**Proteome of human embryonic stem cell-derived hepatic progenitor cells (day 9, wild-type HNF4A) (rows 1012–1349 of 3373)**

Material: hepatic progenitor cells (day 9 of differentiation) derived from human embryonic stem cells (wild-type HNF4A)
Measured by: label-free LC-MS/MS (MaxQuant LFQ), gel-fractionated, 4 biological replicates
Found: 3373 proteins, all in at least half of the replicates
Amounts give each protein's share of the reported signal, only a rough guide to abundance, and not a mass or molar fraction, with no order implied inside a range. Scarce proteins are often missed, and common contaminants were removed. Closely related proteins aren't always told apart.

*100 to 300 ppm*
gene,protein name
AASS,"Alpha-aminoadipic semialdehyde synthase, mitochondrial"
ABCC4,ATP-binding cassette sub-family C member 4
ACACA,Acetyl-CoA carboxylase 1
ACOT1/ACOT2,Acyl-coenzyme A thioesterase 1
ACOX1,Peroxisomal acyl-coenzyme A oxidase 1
ACP1,Low molecular weight phosphotyrosine protein phosphatase
ACP2,Lysosomal acid phosphatase
AGPAT1,1-acyl-sn-glycerol-3-phosphate acyltransferase alpha
AKR7A2,Aflatoxin B1 aldehyde reductase member 2
ANP32B,Acidic leucine-rich nuclear phosphoprotein 32 family member B
ANXA7,Annexin A7
AP1B1,AP-1 complex subunit beta-1
AP3D1,AP-3 complex subunit delta-1
ARF6,ADP-ribosylation factor 6
ARID1A,AT-rich interactive domain-containing protein 1A
ATP1B3,Sodium/potassium-transporting ATPase subunit beta-3
ATP2B4,Plasma membrane calcium-transporting ATPase 4
B4DLN1,Mitochondrial dicarboxylate carrier
BCAP31,B-cell receptor-associated protein 31
BLVRB,Flavin reductase (NADPH)
CAPN2,Calpain-2 catalytic subunit
CCT7,T-complex protein 1 subunit eta
CNN2,Calponin-2
COMMD1,COMM domain-containing protein 1
COPS3,COP9 signalosome complex subunit 3
COPS8,COP9 signalosome complex subunit 8
CTH,Cystathionine gamma-lyase
CTTN,Src substrate cortactin
CYC1,"Cytochrome c1, heme protein, mitochondrial"
CYRIB,CYFIP-related Rac1 interactor B
DAG1,Dystroglycan 1
DCXR,L-xylulose reductase
DTYMK,Thymidylate kinase
EDF1,Endothelial differentiation-related factor 1
EIF3E,Eukaryotic translation initiation factor 3 subunit E
EIF3F,Eukaryotic translation initiation factor 3 subunit F
ELP1,Elongator complex protein 1
ENAH,Protein enabled homolog
ENY2,Transcription and mRNA export factor ENY2
ERMP1,Endoplasmic reticulum metallopeptidase 1
FAM151A,Protein FAM151A
FAM3C,Protein FAM3C
FLOT1,Flotillin-1
FTCD,Formimidoyltransferase-cyclodeaminase
GAK,Cyclin-G-associated kinase
GGCT,Gamma-glutamylcyclotransferase
GMPS,GMP synthase [glutamine-hydrolyzing]
GOLGA4,Golgin subfamily A member 4
GPX8,Probable glutathione peroxidase 8
H2AC6/H2AC25/H2AC4,Histone H2A type 1-C
HMOX2,Heme oxygenase 2
KIF5B,Kinesin-1 heavy chain
KPNA3,Importin subunit alpha-4
LLGL2,LLGL scribble cell polarity complex component 2
LONP1,"Lon protease homolog, mitochondrial"
LSM1,U6 snRNA-associated Sm-like protein LSm1
LSM6,U6 snRNA-associated Sm-like protein LSm6
MAGED2,Melanoma-associated antigen D2
MAGOHB,Protein mago nashi homolog 2
MANBA,Beta-mannosidase
MANF,Mesencephalic astrocyte-derived neurotrophic factor
MAP2K2,Dual specificity mitogen-activated protein kinase kinase 2
ME2,"NAD-dependent malic enzyme, mitochondrial"
MID1IP1,Mid1-interacting protein 1
MOV10,Helicase MOV-10
MPDU1,Mannose-P-dolichol utilization defect 1 protein
MRPL17,Large ribosomal subunit protein bL17m
MYL6,Myosin light polypeptide 6
NEDD8,NEDD8 ubiquitin like modifier
NIPSNAP3A,Protein NipSnap homolog 3A
NT5C,"5'(3')-deoxyribonucleotidase, cytosolic type"
NUDT16L1,Tudor-interacting repair regulator protein
NUMA1,Nuclear mitotic apparatus protein 1
NUP155,Nuclear pore complex protein Nup155
PABPC4,Polyadenylate-binding protein 4
PABPN1,Polyadenylate-binding protein 2
PCYT2,Ethanolamine-phosphate cytidylyltransferase
PDCD10,Programmed cell death protein 10
PFDN5,Prefoldin subunit 5
PLCD1,"1-phosphatidylinositol 4,5-bisphosphate phosphodiesterase delta-1"
POLR2B,DNA-directed RNA polymerase II subunit RPB2
PPIC,Peptidyl-prolyl cis-trans isomerase C
PPL,Periplakin
PSME4,Proteasome activator complex subunit 4
PTK7,Inactive tyrosine-protein kinase 7
PTPA,Serine/threonine-protein phosphatase 2A activator
PYCR1,"Pyrroline-5-carboxylate reductase 1, mitochondrial"
PYM1,Partner of Y14 and mago
QKI,KH domain-containing RNA-binding protein QKI
RAB3GAP2,Rab3 GTPase-activating protein non-catalytic subunit
RAB43,Ras-related protein Rab-43
RBM8A,RNA-binding protein 8A
RBP1,Retinol-binding protein 1
RHOA,Transforming protein RhoA
RNASET2,Ribonuclease T2
RNPEP,Aminopeptidase B
ROCK1,Rho-associated protein kinase 1
RPA3,Replication protein A 14 kDa subunit
RPL27A,Large ribosomal subunit protein uL15
RPRD1B,Regulation of nuclear pre-mRNA domain-containing protein 1B
RSU1,Ras suppressor protein 1
SAE1,SUMO-activating enzyme subunit 1
SBDS,Ribosome maturation protein SBDS
SCO1,"Protein SCO1 homolog, mitochondrial"
SHPK,Sedoheptulokinase
SHTN1,Shootin-1
SLC12A9,Solute carrier family 12 member 9
SLC25A20,Mitochondrial carnitine/acylcarnitine carrier protein
SLC25A24,Mitochondrial adenyl nucleotide antiporter SLC25A24
SLC39A14,Metal cation symporter ZIP14
SLIRP,"SRA stem-loop-interacting RNA-binding protein, mitochondrial"
SNAPIN,SNARE-associated protein Snapin
SNRPB2,U2 small nuclear ribonucleoprotein B''
SNX5,Sorting nexin-5
SRP9,Signal recognition particle 9 kDa protein
STAT1,Signal transducer and activator of transcription 1-alpha/beta
STXBP2,Syntaxin-binding protein 2
SUCLA2,"Succinate--CoA ligase [ADP-forming] subunit beta, mitochondrial"
SYNGR2,Synaptogyrin-2
TCERG1,Transcription elongation regulator 1
TMEM256,Transmembrane protein 256
TNFAIP8,Tumor necrosis factor alpha-induced protein 8
TP53I3,Quinone oxidoreductase PIG3
TUBB8,Tubulin beta-8 chain
UBA2,SUMO-activating enzyme subunit 2
UBA6,Ubiquitin-like modifier-activating enzyme 6
UBE2H,Ubiquitin-conjugating enzyme E2 H
UBE2M,NEDD8-conjugating enzyme Ubc12
UBFD1,Ubiquitin domain-containing protein UBFD1
UQCRQ,Cytochrome b-c1 complex subunit 8
VAMP8,Vesicle-associated membrane protein 8
VTA1,Vacuolar protein sorting-associated protein VTA1 homolog
XPO7,Exportin-7
YKT6,Synaptobrevin homolog YKT6
ZMPSTE24,CAAX prenyl protease 1 homolog
ZYX,Zyxin

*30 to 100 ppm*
symbol,protein
ABCB7,"Iron-sulfur clusters transporter ABCB7, mitochondrial"
ACADM,"Medium-chain specific acyl-CoA dehydrogenase, mitochondrial"
ACADS,"Short-chain specific acyl-CoA dehydrogenase, mitochondrial"
ADI1,Acireductone dioxygenase
AGMAT,"Guanidino acid hydrolase, mitochondrial"
AHCYL1,S-adenosylhomocysteine hydrolase-like protein 1
ALDH9A1,4-trimethylaminobutyraldehyde dehydrogenase
AP2A1,AP-2 complex subunit alpha-1
AP3S1,AP-3 complex subunit sigma-1
ARFIP1,Arfaptin-1
ARL15,ADP-ribosylation factor-like protein 15
ARL8A,ADP-ribosylation factor-like protein 8A
ASAH1,Acid ceramidase
ASPH,Aspartyl/asparaginyl beta-hydroxylase
ATP13A1,Endoplasmic reticulum transmembrane helix translocase
ATXN10,Ataxin-10
BAK1,Bcl-2 homologous antagonist/killer
BID,BH3-interacting domain death agonist
BLMH,Bleomycin hydrolase
BZW1,eIF5-mimic protein 2
CASP3,Caspase-3
CDC37,Hsp90 co-chaperone Cdc37
CDH2,Cadherin-2
CDK2,Cyclin-dependent kinase 2
CEMIP2,Cell surface hyaluronidase CEMIP2
CHP1,Calcineurin B homologous protein 1
CIRBP,Cold-inducible RNA-binding protein
COA3,"Cytochrome c oxidase assembly factor 3 homolog, mitochondrial"
COL18A1,Collagen alpha-1(XVIII) chain
COLGALT1,Procollagen galactosyltransferase 1
COPS6,COP9 signalosome complex subunit 6
COX5B,"Cytochrome c oxidase subunit 5B, mitochondrial"
CPSF1,Cleavage and polyadenylation specificity factor subunit 1
CRABP1,Cellular retinoic acid-binding protein 1
CSNK2A1,Casein kinase II subunit alpha
CTSA,Lysosomal protective protein
CYP51A1,Lanosterol 14-alpha demethylase
DCPS,m7GpppX diphosphatase
DHCR7,7-dehydrocholesterol reductase
DNAJB11,DnaJ homolog subfamily B member 11
DNPEP,Aspartyl aminopeptidase
DR1,Protein Dr1
DYNC1I2,Cytoplasmic dynein 1 intermediate chain 2
DYNLT1,Dynein light chain Tctex-type 1
EIF2B1,Translation initiation factor eIF2B subunit alpha
EIF3H,Eukaryotic translation initiation factor 3 subunit H
EIF4G2,Eukaryotic translation initiation factor 4 gamma 2
EIF5,Eukaryotic translation initiation factor 5
EPCAM,Epithelial cell adhesion molecule
ESD,S-formylglutathione hydrolase
ETF1,Eukaryotic peptide chain release factor subunit 1
FAM114A1,Protein NOXP20
FAU,Ubiquitin-like FUBI-ribosomal protein eS30 fusion protein
FKBP2,Peptidyl-prolyl cis-trans isomerase FKBP2
FTO,Alpha-ketoglutarate-dependent dioxygenase FTO
FUS,RNA-binding protein FUS
GAMT,Guanidinoacetate N-methyltransferase
GART,Trifunctional purine biosynthetic protein adenosine-3
GDI1,Rab GDP dissociation inhibitor alpha
GLS,"Glutaminase kidney isoform, mitochondrial"
GLUL,Glutamine synthetase
GNA13,Guanine nucleotide-binding protein subunit alpha-13
GNPNAT1,Glucosamine 6-phosphate N-acetyltransferase
GOLGA2,Golgin subfamily A member 2
GRPEL1,"GrpE protein homolog 1, mitochondrial"
GSS,Glutathione synthetase
GSTM3,Glutathione S-transferase Mu 3
HACD3,Very-long-chain (3R)-3-hydroxyacyl-CoA dehydratase 3
HADHB,"Trifunctional enzyme subunit beta, mitochondrial"
HEBP2,Heme-binding protein 2
HECTD1,E3 ubiquitin-protein ligase HECTD1
HIGD1A,"HIG1 domain family member 1A, mitochondrial"
HNRNPH3,Heterogeneous nuclear ribonucleoprotein H3
HSD17B11,Estradiol 17-beta-dehydrogenase 11
IDE,Insulin-degrading enzyme
IDH3A,"Isocitrate dehydrogenase [NAD] subunit alpha, mitochondrial"
IFT27,Intraflagellar transport protein 27 homolog
IPO9,Importin-9
ITGA5,Integrin alpha-5
IVD,"Isovaleryl-CoA dehydrogenase, mitochondrial"
LAMA5,Laminin subunit alpha-5
LAMB2,Laminin subunit beta-2
LAMP2,Lysosome-associated membrane glycoprotein 2
LAMTOR2,Ragulator complex protein LAMTOR2
LAMTOR4,Ragulator complex protein LAMTOR4
LARP1,La-related protein 1
LLGL1,Lethal(2) giant larvae protein homolog 1
LMF2,Lipase maturation factor 2
LPCAT1,Lysophosphatidylcholine acyltransferase 1
LRRC47,Leucine-rich repeat-containing protein 47
LZIC,Protein LZIC
MAPK14,Mitogen-activated protein kinase 14
MAPK3,Mitogen-activated protein kinase 3
MCTS1,Malignant T-cell-amplified sequence 1
MESD,LRP chaperone MESD
MGST1,Microsomal glutathione S-transferase 1
MLEC,Malectin
MOGS,Mannosyl-oligosaccharide glucosidase
MRPL43,Large ribosomal subunit protein mL43
MRPL47,Large ribosomal subunit protein uL29m
MRPL49,Large ribosomal subunit protein mL49
MRPS2,Small ribosomal subunit protein uS2m
MSMO1,Methylsterol monooxygenase 1
MTOR,Serine/threonine-protein kinase mTOR
MYADM,Myeloid-associated differentiation marker
MYH9,Myosin-9
NADK2,"NAD kinase 2, mitochondrial"
NAE1,NEDD8-activating enzyme E1 regulatory subunit
NARS1,"Asparagine--tRNA ligase, cytoplasmic"
NAXE,NAD(P)H-hydrate epimerase
NDUFA4,Cytochrome c oxidase subunit NDUFA4
NDUFA6,NADH dehydrogenase [ubiquinone] 1 alpha subcomplex subunit 6
NDUFB10,NADH dehydrogenase [ubiquinone] 1 beta subcomplex subunit 10
NDUFS1,"NADH-ubiquinone oxidoreductase 75 kDa subunit, mitochondrial"
NDUFS3,"NADH dehydrogenase [ubiquinone] iron-sulfur protein 3, mitochondrial"
NDUFV2,"NADH dehydrogenase [ubiquinone] flavoprotein 2, mitochondrial"
NHEJ1,Non-homologous end-joining factor 1
NRDC,Nardilysin
NSF,Vesicle-fusing ATPase
NUP210,Nuclear pore membrane glycoprotein 210
NUP214,Nuclear pore complex protein Nup214
OCIAD1,OCIA domain-containing protein 1
OPA1,"Dynamin-like GTPase OPA1, mitochondrial"
P3H1,Prolyl 3-hydroxylase 1
PARP1,Poly [ADP-ribose] polymerase 1
PBDC1,Protein PBDC1
PCCA,"Propionyl-CoA carboxylase alpha chain, mitochondrial"
PDS5A,Sister chromatid cohesion protein PDS5 homolog A
PFDN1,Prefoldin subunit 1
PFKM,"ATP-dependent 6-phosphofructokinase, muscle type"
PLOD1,"Procollagen-lysine,2-oxoglutarate 5-dioxygenase 1"
POR,NADPH--cytochrome P450 reductase
PPIF,"Peptidyl-prolyl cis-trans isomerase F, mitochondrial"
PPM1G,Protein phosphatase 1G
PPP1CC,Serine/threonine-protein phosphatase PP1-gamma catalytic subunit
PPP1R14B,Protein phosphatase 1 regulatory subunit 14B
PPP2R1B,Serine/threonine-protein phosphatase 2A 65 kDa regulatory subunit A beta isoform
PPP4C,Serine/threonine-protein phosphatase 4 catalytic subunit
PRKACA/PRKACB,cAMP-dependent protein kinase catalytic subunit alpha
PRMT5,Protein arginine N-methyltransferase 5
PRPS1/PRPS2/PRPS1L1,Ribose-phosphate pyrophosphokinase 1
PSMD10,26S proteasome non-ATPase regulatory subunit 10
RAB25,Ras-related protein Rab-25
RAB5B,Ras-related protein Rab-5B
RAB8A,Ras-related protein Rab-8A
RALGAPB,Ral GTPase-activating protein subunit beta
RALY,RNA-binding protein Raly
RANBP2,E3 SUMO-protein ligase RanBP2
RBMX/RBMXL1,"RNA-binding motif protein, X chromosome"
RBX1,E3 ubiquitin-protein ligase RBX1
RCC2,Protein RCC2
RCN2,Reticulocalbin-2
RDH11,Retinol dehydrogenase 11
RER1,Protein RER1
RPE,Ribulose-phosphate 3-epimerase
RPL18A,Large ribosomal subunit protein eL20
RPL29,Large ribosomal subunit protein eL29
RPLP2,Large ribosomal subunit protein P2
SCAMP3,Secretory carrier-associated membrane protein 3
SEC23B,Protein transport protein Sec23B
SEC61G,Protein transport protein Sec61 subunit gamma
SH3BGRL,Adapter SH3BGRL
SKIC3,Superkiller complex protein 3
SLC44A2,Choline transporter-like protein 2
SLK,STE20-like serine/threonine-protein kinase
SNRPA,U1 small nuclear ribonucleoprotein A
SNRPG/SNRPGP15,Small nuclear ribonucleoprotein G
SNU13,NHP2-like protein 1
SNX1,Sorting nexin-1
SORBS3,Vinexin
SPARC,SPARC
SPCS2,Signal peptidase complex subunit 2
SRM,Spermidine synthase
STK26,Serine/threonine-protein kinase 26
STX3,Syntaxin-3
STX7,Syntaxin-7
SWAP70,Switch-associated protein 70
SYNJ2BP,Synaptojanin-2-binding protein
SYPL1,Synaptophysin-like protein 1
TCOF1,Treacle protein
TECR,Very-long-chain enoyl-CoA reductase
TIMM23/TIMM23B,Mitochondrial import inner membrane translocase subunit Tim23
TIMM44,Mitochondrial import inner membrane translocase subunit TIM44
TKFC,Triokinase/FMN cyclase
TMED4,Transmembrane emp24 domain-containing protein 4
TMSB4X,Thymosin beta-4
TMX1,Thioredoxin-related transmembrane protein 1
TOMM22,Mitochondrial import receptor subunit TOM22 homolog
TOMM40,Mitochondrial import receptor subunit TOM40 homolog
TRMT112,Multifunctional methyltransferase subunit TRM112-like protein
UBAP2L,Ubiquitin-associated protein 2-like
UBE2G1,Ubiquitin-conjugating enzyme E2 G1
UCHL3,Ubiquitin carboxyl-terminal hydrolase isozyme L3
UFD1,Ubiquitin recognition factor in ER-associated degradation protein 1
UQCRB,Cytochrome b-c1 complex subunit 7
VAPB,Vesicle-associated membrane protein-associated protein B/C
VASP,Vasodilator-stimulated phosphoprotein
VDAC3,Non-selective voltage-gated ion channel VDAC3
VIM,Vimentin
VPS13C,Intermembrane lipid transfer protein VPS13C
XPNPEP1,Xaa-Pro aminopeptidase 1
YAP1,Transcriptional coactivator YAP1